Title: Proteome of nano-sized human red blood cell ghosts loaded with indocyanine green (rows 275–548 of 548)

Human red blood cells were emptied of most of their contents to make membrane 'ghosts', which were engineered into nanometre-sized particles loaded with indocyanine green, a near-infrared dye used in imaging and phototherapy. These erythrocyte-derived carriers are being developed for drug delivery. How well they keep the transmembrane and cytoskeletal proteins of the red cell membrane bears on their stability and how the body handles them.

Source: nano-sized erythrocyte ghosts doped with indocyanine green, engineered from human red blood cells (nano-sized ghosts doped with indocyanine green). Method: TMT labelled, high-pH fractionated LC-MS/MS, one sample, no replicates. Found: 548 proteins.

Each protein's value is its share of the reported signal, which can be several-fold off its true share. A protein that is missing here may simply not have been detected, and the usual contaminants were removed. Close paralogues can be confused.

Rank	Gene	Description	Abundance (ppm)
275	DDI2	Protein DDI1 homolog 2	200
276	SEC62	Translocation protein SEC62	200
277	PSMA6	Proteasome subunit alpha type	200
278	PLSCR1	Phospholipid scramblase 1	200
279	SLC25A6	ADP/ATP translocase 3	190
280	HSPE1	10 kDa heat shock protein, mitochondrial	190
281	SOD1	Superoxide dismutase [Cu-Zn]	190
282	TALDO1	Transaldolase	190
283	CYBB	NADPH oxidase 2	190
284	PSMA1	Proteasome subunit alpha type-1	190
285	ATP6V0D1	V-type proton ATPase subunit	180
286	ANXA2	Annexin A2	180
287	PSMD9	26S proteasome non-ATPase regulatory subunit 9	180
288	VWF	von Willebrand factor	180
289	CAND1	Cullin-associated NEDD8-dissociated protein 1	180
290	HADHA	Trifunctional enzyme subunit alpha, mitochondrial	180
291	SEC22B	Vesicle-trafficking protein SEC22b	180
292	CAST	Calpastatin	180
293	COPS4	COP9 signalosome complex subunit 4	170
294	PSMC3	26S proteasome regulatory subunit 6A	170
295	CCT5	T-complex protein 1 subunit epsilon	170
296	COPS3	COP9 signalosome complex subunit 3	170
297	DNAJB11	DnaJ homolog subfamily B member 11	170
298	RNF123	E3 ubiquitin-protein ligase RNF123	170
299	STX4	Syntaxin-4	170
300	CCL5	C-C motif chemokine 5	170
301	PSMD6	26S proteasome non-ATPase regulatory subunit 6	170
302	GPD2	Glycerol-3-phosphate dehydrogenase, mitochondrial	170
303	TMED2	Transmembrane emp24 domain-containing protein 2	170
304	PGRMC2	Membrane-associated progesterone receptor component 2	170
305	PTPRJ	Receptor-type tyrosine-protein phosphatase eta	170
306	EHD1	EH domain-containing protein 1	170
307	TAPBP	Tapasin	160
308	PSMA3	Proteasome subunit alpha type-3	160
309	APMAP	Adipocyte plasma membrane-associated protein	160
310	RAB27B	Ras-related protein Rab-27B	160
311	S100A6	Protein S100-A6	160
312	ACSL4	Long-chain-fatty-acid--CoA ligase 4	160
313	CLTB	Clathrin light chain B	160
314	SFXN1	Sideroflexin-1	160
315	ATP2A3	Sarcoplasmic/endoplasmic reticulum calcium ATPase 3	150
316	APOH	Beta-2-glycoprotein 1	150
317	CD55	Complement decay-accelerating factor	150
318	PSMB5	Proteasome subunit beta type-5	150
319	PNP	Purine nucleoside phosphorylase	150
320	REEP5	Receptor expression-enhancing protein 5	150
321	HSPB1	Heat shock protein beta-1	150
322	TF	Serotransferrin	150
323	FCGR3A	Low affinity immunoglobulin gamma Fc region receptor III-A	150
324	MYH10	Myosin-10	150
325	TUFM	Elongation factor Tu, mitochondrial	150
326	PSMB1	Proteasome subunit beta type-1	150
327	PSMA4	Proteasome subunit alpha type-4	150
328	PRPS1	Ribose-phosphate pyrophosphokinase	140
329	GPX4	Glutathione peroxidase	140
330	PSMB6	Proteasome subunit beta type-6	140
331	ERLIN2	Erlin-2	140
332	HSPA4	Heat shock 70 kDa protein 4	140
333	TPP2	Tripeptidyl-peptidase 2	140
334	BCAP29	B-cell receptor-associated protein 29	140
335	MDH2	Malate dehydrogenase, mitochondrial	140
336	SERPINH1	Serpin H1	130
337	CHMP6	Charged multivesicular body protein 6	130
338	SYTL4	Synaptotagmin-like protein 4	130
339	ARL6IP5	PRA1 family protein 3	130
340	YWHAH	14-3-3 protein eta	130
341	CXADR	Coxsackievirus and adenovirus receptor	130
342	CLU	Clusterin	130
343	H2BC13	Histone H2B type 1-L	130
344	GPS1	COP9 signalosome complex subunit 1	130
345	CCT4	T-complex protein 1 subunit delta	130
346	ATP2A2	Sarcoplasmic/endoplasmic reticulum calcium ATPase 2	130
347	ATP6V0A1	V-type proton ATPase 116 kDa subunit a 1	130
348	RNASE2	Non-secretory ribonuclease	130
349	VTN	Vitronectin	120
350	PI4K2A	Phosphatidylinositol 4-kinase type 2-alpha	120
351	IST1	IST1 homolog	120
352	CSNK1A1	Casein kinase I isoform alpha	120
353	FBXO7	F-box only protein 7	120
354	PSMB7	Proteasome subunit beta type-7	120
355	PSMD2	26S proteasome non-ATPase regulatory subunit 2	120
356	POTEJ	POTE ankyrin domain family member J	120
357	CHCHD3	MICOS complex subunit	120
358	RAB5B	Ras-related protein Rab-5B	120
359	CNRIP1	CB1 cannabinoid receptor-interacting protein 1	120
360	F8W031	DUF3456 domain-containing protein	120
361	H3BN98	40S ribosomal protein S15a	120
362	HADHB	Trifunctional enzyme subunit beta, mitochondrial	120
363	GRK6	G protein-coupled receptor kinase 6	120
364	STX7	Syntaxin-7	110
365	KCNN4	Intermediate conductance calcium-activated potassium channel protein 4	110
366	A0A2R8Y7X9	GLOBIN domain-containing protein	110
367	ATP11B	Phospholipid-transporting ATPase IF	110
368	RNH1	Ribonuclease inhibitor	110
369	PF4V1	Platelet factor 4 variant	110
370	COPS2	COP9 signalosome complex subunit 2	110
371	COX7A2	Cytochrome c oxidase subunit 7A2, mitochondrial	110
372	KPNB1	Importin subunit beta-1	110
373	EPB41L3	Band 4.1-like protein 3	110
374	PKLR	Pyruvate kinase PKLR	110
375	CAPZA1	F-actin-capping protein subunit alpha-1	110
376	CHMP4B	Charged multivesicular body protein 4b	110
377	CAVIN2	Caveolae-associated protein 2	100
378	PTGS1	Prostaglandin G/H synthase 1	100
379	DDOST	Dolichyl-diphosphooligosaccharide--protein glycosyltransferase 48 kDa subunit	100
380	RAB1B	Ras-related protein Rab-1B	100
381	ICAM3	Intercellular adhesion molecule 3	100
382	PSMC1	26S proteasome regulatory subunit 4	97
383	PSMC4	26S proteasome regulatory subunit 6B	95
384	PSME2	Proteasome activator complex subunit 2	95
385	LTBP1	Latent-transforming growth factor beta-binding protein 1	93
386	UQCRC1	Cytochrome b-c1 complex subunit 1, mitochondrial	93
387	LIN7C	Protein lin-7 homolog C	92
388	AHCY	Adenosylhomocysteinase	92
389	TGM2	Protein-glutamine gamma-glutamyltransferase 2	92
390	OXSR1	Serine/threonine-protein kinase OSR1	87
391	PAICS	Bifunctional phosphoribosylaminoimidazole carboxylase/phosphoribosylaminoimidazole succinocarboxamide synthetase	87
392	SLC25A3	Solute carrier family 25 member 3	87
393	UQCRFS1P1	Putative cytochrome b-c1 complex subunit Rieske-like protein 1	86
394	RDH11	Retinol dehydrogenase 11	85
395	PSMD12	26S proteasome non-ATPase regulatory subunit 12	84
396	IPO5	Importin-5	84
397	PRDX6	Peroxiredoxin-6	84
398	PSMD4	26S proteasome non-ATPase regulatory subunit 4	82
399	CAPZA2	F-actin-capping protein subunit alpha-2	81
400	NCSTN	Nicastrin	81
401	PSMB2	Proteasome subunit beta type-2	81
402	TSN	Translin	80
403	STX11	Syntaxin-11	79
404	HPSE	Heparanase	78
405	PARVB	Beta-parvin	78
406	MYL9	Myosin regulatory light polypeptide 9	78
407	CD177	CD177 antigen	77
408	FCER1G	High affinity immunoglobulin epsilon receptor subunit gamma	76
409	UGP2	UTP--glucose-1-phosphate uridylyltransferase	76
410	PSMB4	Proteasome subunit beta type-4	74
411	PHB2	Prohibitin-2	73
412	NBAS	NBAS subunit of NRZ tethering complex	73
413	RAB5C	Ras-related protein Rab-5C	73
414	CIB1	Calcium and integrin-binding protein 1	72
415	CPT1A	Carnitine O-palmitoyltransferase 1, liver isoform	72
416	STXBP3	Syntaxin-binding protein 3	70
417	UBA1	Ubiquitin-like modifier-activating enzyme 1	69
418	ATP5PF	ATP synthase-coupling factor 6, mitochondrial	69
419	UBE2O	(E3-independent) E2 ubiquitin-conjugating enzyme	68
420	SSR4	Translocon-associated protein subunit delta	68
421	USE1	Vesicle transport protein USE1	68
422	PRDX4	Peroxiredoxin-4	68
423	RAD23A	UV excision repair protein RAD23 homolog A	66
424	PSMC6	26S proteasome regulatory subunit 10B	65
425	XPO7	Exportin-7	65
426	ATP11C	Phospholipid-transporting ATPase IG	63
427	ATP6V1E1	V-type proton ATPase subunit E 1	61
428	NAP1L4	Nucleosome assembly protein 1-like 4	60
429	NEDD4L	E3 ubiquitin-protein ligase NEDD4-like	59
430	USP5	Ubiquitin carboxyl-terminal hydrolase 5	58
431	CAPNS1	Calpain small subunit 1	56
432	NUCB2	Nucleobindin 2, isoform CRA_b	56
433	ATP5PO	ATP synthase peripheral stalk subunit OSCP, mitochondrial	56
434	EHBP1L1	EH domain-binding protein 1-like protein 1	54
435	CR1	Complement receptor type 1	53
436	NAP1L1	Nucleosome assembly protein 1-like 1	53
437	USP14	Ubiquitin carboxyl-terminal hydrolase 14	53
438	ALDH3B1	Aldehyde dehydrogenase family 3 member B1	53
439	PPP2R1A	Serine/threonine-protein phosphatase 2A 65 kDa regulatory subunit A alpha isoform	53
440	CYB5B	Cytochrome b5 type B	52
441	A0A3B3ISV5	Leucine-rich repeat-containing protein 57	52
442	RASA3	Ras GTPase-activating protein 3	52
443	VDAC1	Non-selective voltage-gated ion channel VDAC1	52
444	UQCRQ	Cytochrome b-c1 complex subunit 8	51
445	GMPR	GMP reductase 1	51
446	XK	Endoplasmic reticulum membrane adapter protein XK	51
447	ALOX12	Polyunsaturated fatty acid lipoxygenase ALOX12	50
448	RTN3	Reticulon-3	50
449	USP15	Ubiquitin carboxyl-terminal hydrolase 15	50
450	USP9X	Ubiquitin carboxyl-terminal hydrolase 9X	49
451	GET3	ATPase GET3	49
452	HSPA9	Stress-70 protein, mitochondrial	48
453	TBXAS1	Thromboxane-A synthase	48
454	PRMT5	Protein arginine N-methyltransferase 5	48
455	GPX1	Glutathione peroxidase 1	47
456	GP1BA	Platelet glycoprotein Ib alpha chain	46
457	SKP1	S-phase kinase-associated protein 1	46
458	PSMD13	26S proteasome non-ATPase regulatory subunit 13	46
459	H2AZ1	Histone H2A.Z	46
460	NAPRT	Nicotinate phosphoribosyltransferase	45
461	ITGAM	Integrin alpha-M	45
462	HMBS	Porphobilinogen deaminase	44
463	SH3BGRL3	SH3 domain-binding glutamic acid-rich-like protein 3	44
464	TMEM109	Voltage-gated monoatomic cation channel TMEM109	43
465	CORO1A	Coronin-1A	42
466	S100A4	Protein S100-A4	42
467	C2CD2L	Phospholipid transfer protein C2CD2L	41
468	COPS8	COP9 signalosome complex subunit 8	41
469	LRRC59	Leucine-rich repeat-containing protein 59	41
470	SQOR	Sulfide:quinone oxidoreductase, mitochondrial	41
471	RAB11B	Ras-related protein Rab-11B	40
472	PLSCR4	Phospholipid scramblase 4	40
473	TPI1	Triosephosphate isomerase	39
474	GCLC	Glutamate--cysteine ligase catalytic subunit	37
475	MACROH2A1	Core histone macro-H2A.1	37
476	ACTR1B	Beta-centractin	37
477	GSTO1	Glutathione S-transferase omega-1	36
478	ERLIN1	Erlin-1	35
479	CD99	CD99 antigen	35
480	WNK1	Serine/threonine-protein kinase WNK1	35
481	RAP2A	Ras-related protein Rap-2a	34
482	ANXA7	Annexin A7	33
483	IGHG3	Immunoglobulin heavy constant gamma 3	33
484	PRNP	Major prion protein	33
485	COX6B1	Cytochrome c oxidase subunit 6B1	32
486	IMMT	MICOS complex subunit MIC60	32
487	PRPSAP2	Phosphoribosyl pyrophosphate synthase-associated protein 2	32
488	PSAP	Prosaposin	32
489	ATP5IF1	ATPase inhibitor, mitochondrial	31
490	RAB21	Ras-related protein Rab-21	31
491	VAPB	Vesicle-associated membrane protein-associated protein B/C	30
492	ADSL	Adenylosuccinate lyase	30
493	UBAC1	Ubiquitin-associated domain-containing protein 1	30
494	PPP2CA	Serine/threonine-protein phosphatase 2A catalytic subunit alpha isoform	28
495	NDUFA7	NADH dehydrogenase [ubiquinone] 1 alpha subcomplex subunit 7	28
496	GNAZ	Guanine nucleotide-binding protein G(z) subunit alpha	28
497	SELENBP1	Methanethiol oxidase	27
498	DCTN1	Dynactin subunit 1	27
499	CS	Citrate synthase, mitochondrial	26
500	STXBP2	Syntaxin-binding protein 2	25
501	ACTR3	Actin-related protein 3	24
502	ATP6V1A	V-type proton ATPase catalytic subunit A	23
503	PGK1	Phosphoglycerate kinase 1	22
504	ITGA6	Integrin alpha-6	22
505	PSMF1	Proteasome inhibitor PI31 subunit	22
506	DCTN2	Dynactin subunit 2	21
507	ATIC	Bifunctional purine biosynthesis protein ATIC	20
508	PDCD6IP	Programmed cell death 6-interacting protein	20
509	YWHAQ	14-3-3 protein theta	19
510	GCLM	Glutamate--cysteine ligase regulatory subunit	19
511	GSS	Glutathione synthetase	19
512	PSMD7	26S proteasome non-ATPase regulatory subunit 7	18
513	PSMD10	26S proteasome non-ATPase regulatory subunit 10	17
514	H2AC6	Histone H2A type 1-C	16
515	EIF3J	Eukaryotic translation initiation factor 3 subunit J	16
516	DEFA1	Neutrophil defensin 1	16
517	NF2	Merlin	16
518	PGAM1	Phosphoglycerate mutase 1	16
519	SOD2	Superoxide dismutase [Mn], mitochondrial	16
520	MTHFD1	C-1-tetrahydrofolate synthase, cytoplasmic	16
521	PSMD5	26S proteasome non-ATPase regulatory subunit 5	15
522	ACTG1	Actin, cytoplasmic 2	15
523	MNDA	Myeloid cell nuclear differentiation antigen	14
524	PFKM	ATP-dependent 6-phosphofructokinase	14
525	AP2A2	AP-2 complex subunit alpha-2	14
526	COPS6	COP9 signalosome complex subunit 6	14
527	BNIP1	Vesicle transport protein SEC20	14
528	DNM2	Dynamin-2	14
529	ACSL3	Fatty acid CoA ligase Acsl3	14
530	OSBP2	Oxysterol-binding protein 2	14
531	NUCB1	Nucleobindin-1	14
532	F13A1	Coagulation factor XIII A chain	13
533	ETFA	Electron transfer flavoprotein subunit alpha, mitochondrial	12
534	PSMB3	Proteasome subunit beta type-3	12
535	LDHA	L-lactate dehydrogenase A chain	12
536	CCS	Copper chaperone for superoxide dismutase	12
537	UBR4	E3 ubiquitin-protein ligase UBR4	11
538	PRRC1	Protein PRRC1	11
539	OPTN	Optineurin	10
540	EIF2S3	Eukaryotic translation initiation factor 2 subunit 3	10
541	PFN1	Profilin-1	9.1
542	STAM	Signal transducing adapter molecule 1	8.8
543	HUWE1	E3 ubiquitin-protein ligase HUWE1	6.1
544	MDH1	Malate dehydrogenase, cytoplasmic	5.9
545	GAPVD1	GTPase-activating protein and VPS9 domain-containing protein 1	5.8
546	PA2G4	Proliferation-associated protein 2G4	5.5
547	PSMC5	26S proteasome regulatory subunit 8	4.9
548	DCUN1D1	DCN1-like protein 1	4.1